Title: Mouse liver on a choline-deficient, L-amino acid-defined, high-fat diet compared with regular chow [1-467 of 935]

Mice were fed either regular chow or a choline-deficient, L-amino acid-defined, high-fat diet (CDAHFD), and whole livers were compared. Choline deficiency impairs the export of triglyceride from the liver in VLDL. Combined with high fat and low methionine, the diet quickly causes fatty liver, inflammation and fibrosis resembling metabolic dysfunction-associated steatohepatitis (MASH).

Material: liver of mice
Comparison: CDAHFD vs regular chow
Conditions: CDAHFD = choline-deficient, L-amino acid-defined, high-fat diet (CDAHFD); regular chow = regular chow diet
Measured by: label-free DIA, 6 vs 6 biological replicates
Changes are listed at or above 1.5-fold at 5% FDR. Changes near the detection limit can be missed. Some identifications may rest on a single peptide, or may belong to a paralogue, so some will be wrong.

Of 8783 proteins compared, 654 were higher and 281 lower in “CDAHFD” than in “regular chow”.

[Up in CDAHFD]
Gene name	Fold
Plin2	16x
Lcn2	13x
Mt1	12x
Orm2	9.3x
Aqp4	8.6x
Ly6c2	7.4x
S100a8	7.3x
S100a4	7.3x
Mt2	7x
Psat1	6.8x
Gpnmb	6.7x
S100a9	6.3x
Marco	6.2x
Apoa4	6.2x
Ngp	5.6x
Abhd2	5.5x
Mpo	5.4x
Camp	5.1x
Igfbp2	5x
Epx	4.9x
Srxn1	4.3x
Lgals3	4.3x
Cgref1	4.2x
Plp2	4.2x
Mki67	3.9x
Itgax	3.8x
Ltf	3.8x
Ifi27l2b	3.8x
Lig1	3.7x
Clec7a	3.6x
Smpd3	3.6x
Elane	3.6x
C5ar1	3.5x
Cyp4a14	3.5x
Saa1	3.4x
Parvg	3.4x
Gpat3	3.4x
Lsp1	3.4x
Ear2	3.4x
Mcm5	3.4x
Pxdn	3.3x
Ctss	3.3x
Lix1l	3.2x
Mcm2	3.2x
Prg2	3.2x
Ear1	3.2x
Cyp4a10	3.1x
Fgr	3.1x
Mcm7	3.1x
Prg4	3.1x
Mcm6	3.1x
Cd300a	3x
Tlr2	3x
Ly9	3x
Myo1f	3x
Was	3x
Itgam	2.9x
F13a1	2.9x
Stmn1	2.9x
Ncf2	2.9x
Rassf4	2.9x
Mcm3	2.9x
Hmox1	2.9x
Mcm4	2.9x
Aldh18a1	2.9x
Capg	2.9x
Lyz1	2.8x
Arhgap25	2.8x
Sp110	2.8x
Arhgap30	2.8x
Usp18	2.8x
Chil3	2.8x
Itgb2	2.8x
Vcam1	2.8x
Mpeg1	2.8x
Ifi44	2.8x
Apobr	2.8x
Evl	2.8x
Soat1	2.7x
Plin4	2.7x
Mat2a	2.7x
Ifit1	2.7x
Vnn3	2.7x
Myo1g	2.7x
Ifi207	2.6x
Pram1	2.6x
Srsf11	2.6x
Sqstm1	2.6x
Cd48	2.6x
Igkv8-27	2.6x
Serpina3m	2.6x
Apcs	2.6x
Arhgap9	2.6x
Zbp1	2.6x
Cyth4	2.6x
Apbb1ip	2.5x
Sash3	2.5x
Coro1a	2.5x
Samd4a	2.5x
Lgals3bp	2.5x
Serpina7	2.5x
Lrrc25	2.5x
Dock2	2.5x
Fmnl1	2.5x
Oasl2	2.5x
Ncf1	2.5x
Crp	2.5x
Hp	2.5x
Cd44	2.5x
Pyhin1	2.5x
Cbr3	2.5x
Ncapg2	2.4x
Cd14	2.4x
Rassf2	2.4x
Vnn1	2.4x
Gbp2	2.4x
Isg15	2.4x
Sirpa	2.4x
Wdfy4	2.4x
Wipf1	2.4x
Osbpl3	2.4x
Ighv1-9	2.3x
Ctsl	2.3x
Ifit3	2.3x
Maged2	2.3x
Gbp3	2.3x
Ncf4	2.3x
Cyp2r1	2.3x
Cd68	2.3x
Ly86	2.3x
Pnpla2	2.3x
Cd36	2.3x
Angptl4	2.3x
Armcx3	2.3x
Fbxw17	2.3x
Rrm2	2.3x
Hcls1	2.3x
Ifit2	2.3x
Stk10	2.3x
Oas1a	2.3x
Tgtp2/Tgtp1	2.2x
Fabp7	2.2x
Oas3	2.2x
Calcoco1	2.2x
Phgdh	2.2x
Prim1	2.2x
Crtap	2.2x
Ptprc	2.2x
Cd40	2.2x
Ripk3	2.2x
Lcp2	2.2x
Psap	2.2x
Pck2	2.2x
Anxa1	2.2x
Serpina3n	2.2x
Nfkb2	2.2x
Cd180	2.2x
Slc16a5	2.2x
Treh	2.2x
Tgfb1	2.2x
Smc4	2.1x
Arhgef2	2.1x
Gbp5	2.1x
Rbp4	2.1x
Uap1l1	2.1x
Cyp4f3	2.1x
Ear6	2.1x
Ifit3b	2.1x
Evi2b	2.1x
Samd9l	2.1x
Ccl6	2.1x
Clec12a	2.1x
Isg20	2.1x
Cd93	2.1x
Plcg2	2.1x
Ifi205a	2.1x
Pcyox1l	2.1x
Pik3cd	2.1x
Ctsg	2.1x
Sh3kbp1	2.1x
Gsdme	2.1x
Cd5l	2.1x
Hk3	2.1x
Card9	2.1x
H2-Ab1	2.1x
Inhbe	2.1x
P06344	2.1x
Fads2	2.1x
Serpinb8	2.1x
Ssna1	2.1x
Syk	2.1x
Xaf1	2x
Cd72	2x
Poglut2	2x
Dock10	2x
Lect2	2x
Hmgb2	2x
Prss34	2x
Kbtbd11	2x
Rsrc1	2x
Ces1b	2x

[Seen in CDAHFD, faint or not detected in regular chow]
Gene name	Replicates detected
Ighv1-26	5/6
Rsad2	6/6
Rpain	5/6
Mmp12	5/6
Cd274	5/6
Saa3	6/6
Stx11	5/6
Top2a	5/6
Pdk4	5/6
Pdk3	5/6
Trip13	5/6
Dok3	6/6
Ccr5	6/6
Ncapd2	6/6
Fbrs	5/6
Ung	5/6
Prtn3	5/6
Gpc1	6/6
Rasa4	5/6
H2-Q8	5/6
G0s2	5/6
Ca13	5/6
Uhrf1	5/6
Slfn1	5/6
Tceanc2	5/6
Limk1	5/6
Lrmda	5/6
Cdyl2	5/6
Plaur	5/6
Spats2l	6/6
Plod2	5/6
Tpx2	5/6
Atrip	6/6
Ptpn7	5/6
Plcb2	5/6
Mtcl2	6/6
Abi2	6/6
Itgb2l	5/6
Lrrc32	5/6
Acod1	5/6
Ercc6l	5/6
Phf11b	6/6
Arl11	5/6
Tacc3	5/6
Tlr13	5/6
Chmp4c	5/6
Fgd3	5/6
Pfkfb4	5/6
Sall1	5/6
Gins3	6/6
Aldh1a3	5/6
Cenpb	5/6
Kifc1	5/6
Iqgap3	5/6
Pmf1	5/6
Kctd5	5/6
Ikzf1	6/6
Slc15a3	5/6
Pamr1	5/6
B430306N03Rik	5/6
Dnal4	5/6
Ptpro	5/6
Slc2a6	5/6
Stap1	5/6
Smtnl2	5/6

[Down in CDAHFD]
Gene	Fold
Scd1	90x
Thrsp	11x
Mid1ip1	6.8x
Lgals9	5.3x
Cyp2c29	4.6x
Cyp3a11	4.2x
Fasn	4.2x
Csad	3.9x
Srebf1	3.6x
Cyp2c55	3.6x
Mfsd4b4	3.4x
Inmt	3.3x
Als2	3x
Rab17	2.8x
Dop1b	2.8x
Cbs	2.8x
Acss2	2.7x
Acacb	2.6x
Mettl5	2.6x
Stx17	2.5x
Me1	2.5x
Mrpl35	2.4x
Fabp5	2.4x
Acmsd	2.4x
Aacs	2.3x
Upp2	2.3x
Pygl	2.3x
Ppp1r3b	2.3x
Acly	2.3x
Mcoln1	2.3x
Cyp2c70	2.3x
Atg4c	2.3x
Mrm2	2.2x
Fdps	2.2x
Zcchc7	2.2x
Rtp3	2.2x
Pmvk	2.2x
Gnmt	2.2x
Nnmt	2.2x
Anks4b	2.1x
Atat1	2.1x
Rpl36a	2.1x
Vps13c	2.1x
Mettl26	2.1x
Comt	2.1x
Adgrf1	2.1x
Ugt1a5	2.1x
Glrx2	2.1x
Tecpr2	2.1x
H1-0	2.1x
Fam25a	2.1x
Coq8a	2.1x
Clcn2	2x
Nat8f1	2x
Etfbkmt	2x
Pdcd4	2x
Slc22a4	2x
Mvd	2x
Acaca	2x
Rpl36	2x
Mroh1	1.9x
Akr1c19	1.9x
Sc5d	1.9x
Ces2a	1.9x
Ddc	1.9x
Pcmtd2	1.9x
Afmid	1.9x
Abtb2	1.9x
Erg28	1.9x
Cyp2c38	1.9x
Mettl27	1.9x
Als2cl	1.9x
Snrnp70	1.9x
Tiam2	1.9x
Acadsb	1.9x
Marchf8	1.9x
Dpy19l3	1.9x
Rab24	1.9x
Rufy1	1.9x
Cyp4f13	1.9x
Defa20	1.9x
Gls2	1.9x
Rida	1.9x
Slc17a3	1.9x
Letmd1	1.9x
Upb1	1.9x
Klhl2	1.9x
Rab14	1.9x
Gstp1	1.9x
Gulp1	1.9x
Pklr	1.9x
Pcmtd1	1.8x
Srek1	1.8x
Gsta3	1.8x
Adh5	1.8x
Syvn1	1.8x
Akr1c14	1.8x
Fyco1	1.8x
Ankrd26	1.8x
Adh1	1.8x
Akr1c12	1.8x
Nat8f5	1.8x
Epg5	1.8x
Gpr155	1.8x
Dhcr7	1.8x
Mpv17l2	1.8x
Gstt3	1.8x
Lss	1.8x
Setd6	1.8x
Aldh1l1	1.8x
Idi1	1.8x
Ca14	1.8x
Noct	1.8x
Tm7sf2	1.8x
Aldoc	1.8x
Ttc39c	1.8x
Mup17	1.8x
Rilp	1.8x
Slc44a1	1.8x
Raet1d	1.8x
Rdh11	1.8x
Tmem256	1.8x
Khk	1.7x
Rgn	1.7x
Pon1	1.7x
Akr1c13	1.7x
Tat	1.7x
Elovl6	1.7x
Qdpr	1.7x
Gcsh	1.7x
Pfkfb3	1.7x
Cptp	1.7x
Haao	1.7x
Sec14l2	1.7x
Rbx1	1.7x
Apol7a	1.7x
Aox1	1.7x
Dbi	1.7x
Cyp2f2	1.7x
Dnajc12	1.7x
Ptprf	1.7x
Q91V76	1.7x
Hnmt	1.7x
Tmco4	1.7x
Mtch1	1.7x
Rpl24	1.7x
Hgd	1.7x
Lysmd4	1.7x
Ccdc171	1.7x
Mtch2	1.7x
Aox3	1.7x
Rps5	1.7x
Tbc1d17	1.7x
Hal	1.7x
Hint3	1.7x
Abcb10	1.7x
Slc22a27	1.7x
Znf22	1.7x
Flcn	1.7x
Hao1	1.7x
Gchfr	1.7x
Rpl19	1.7x
Serpina1e	1.7x
Cfl2	1.7x
Kyat3	1.7x
Slc3a1	1.7x
Lactb2	1.7x
Cd1d1	1.6x
Ethe1	1.6x
Tmem14c	1.6x
Rffl	1.6x
Slc30a10	1.6x
Stra6l	1.6x
Cadm4	1.6x
Herpud1	1.6x
Whamm	1.6x
Atg14	1.6x
Sqle	1.6x
Cyp3a25	1.6x
Akr1d1	1.6x
Mrps18b	1.6x
Cmtm6	1.6x
Rpl21	1.6x
Rpl18a	1.6x
Emc9	1.6x
Atxn7l3b	1.6x
Dpys	1.6x
Sds	1.6x
Acaa1b	1.6x
Slc47a1	1.6x
Cyp4a12b	1.6x
Mindy3	1.6x
Pcbd1	1.6x
Tkfc	1.6x
Rpl37a	1.6x
Cyp27a1	1.6x
Ugt1a9	1.6x
B3galt1	1.6x
Scamp3	1.6x
Gstm7	1.6x
Slc38a3	1.6x

The lipid-droplet protein perilipin-2 rises most. Acute-phase proteins (Lcn2, Orm2, Saa3) and markers of neutrophils and macrophages (S100a8, S100a9, Mpo, Ngp, Marco, Itgax, Gpnmb) also go up, along with the proliferation markers Mki67 and Top2a. Lipogenic enzymes and their regulators (Scd1, Fasn, Acly, Me1, Srebf1, Thrsp) fall. Many increases reflect immune cells infiltrating the liver rather than changes inside hepatocytes.